Liver polar metabolites in high-fat-fed versus chow-fed C57BL/6J mice

Male and female C57BL/6J mice ate either a high-fat diet or standard chow for 16 weeks, starting at 8 weeks of age. Livers were collected after an overnight fast, and polar metabolites were profiled by HILIC LC-MS. Long-term high-fat feeding induces obesity and alters hepatic carbohydrate, lipid and redox metabolism.

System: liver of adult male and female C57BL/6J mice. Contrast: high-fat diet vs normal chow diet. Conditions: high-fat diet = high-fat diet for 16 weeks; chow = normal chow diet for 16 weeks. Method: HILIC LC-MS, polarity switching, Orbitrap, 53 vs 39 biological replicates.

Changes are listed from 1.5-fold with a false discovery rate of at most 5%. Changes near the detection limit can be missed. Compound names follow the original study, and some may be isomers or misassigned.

Of 257 compounds tested, 27 were higher and 25 lower in “high-fat diet” than in “chow”.

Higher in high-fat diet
Maleic acid: 2.1×; Galactosamine: 2.1×; Glucosamine: 2.1×; dCDP: 2×; Fumaric acid: 2×; Glucose: 2×; Glucose 6-phosphate: 2×; gamma-Glutamylalanine: 2×; Galactose 1-phosphate: 2×; Mannosamine: 2×; Quinolinic acid: 2×; Glucose 1-phosphate or Mannose 6-phosphate: 1.9×; Fructose 6-phosphate: 1.9×; Sedoheptulose 7-phosphate: 1.9×; Cysteinylglycine: 1.8×; Xanthine: 1.8×; Guanidinosuccinic acid: 1.7×; Glutathione: 1.7×; Ascorbic acid: 1.7×; Glucuronolactone: 1.7×; Lactic acid: 1.7×; Glyceraldehyde: 1.7×; Glyoxylic acid: 1.7×; Inosine: 1.6×; Glycerophosphocholine: 1.6×; Phenylethanolamine: 1.6×; Pyruvic acid: 1.6×.

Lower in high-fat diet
Trigonelline: 12×; Hypotaurine: 4.9×; Phosphocreatine: 2.9×; 5-Aminopentanoic acid: 2.7×; N-Acetylglutamic acid: 2.7×; Biotin: 2.6×; Thiamine pyrophosphate: 2.4×; Argininosuccinic acid: 2.3×; N-Acetylleucine: 1.9×; TMP: 1.9×; Psicose: 1.9×; Phosphoenolpyruvic acid: 1.9×; Pyridoxine: 1.8×; dAMP: 1.8×; N-Formylmethionine: 1.7×; Sebacic acid: 1.7×; Dimethylarginine: 1.6×; N-Acetylphenylalanine: 1.6×; Galactose: 1.6×.
2-Hydroxybutyric acid: 1.6×; N-Acetylcysteine: 1.6×; Carnosine: 1.6×; Nicotinamide mononucleotide: 1.6×; Sarcosine: 1.5×; N-Acetylproline: 1.5×.

Glucose and several sugar phosphates are higher in livers of high-fat-fed mice, including glucose 6-phosphate, fructose 6-phosphate and sedoheptulose 7-phosphate, and glutathione rises too. The strongest fall is in trigonelline, a plant-derived compound, so it probably reflects the chow ingredients rather than hepatic metabolism. Diet composition differs in many ways between the groups, not only in fat content.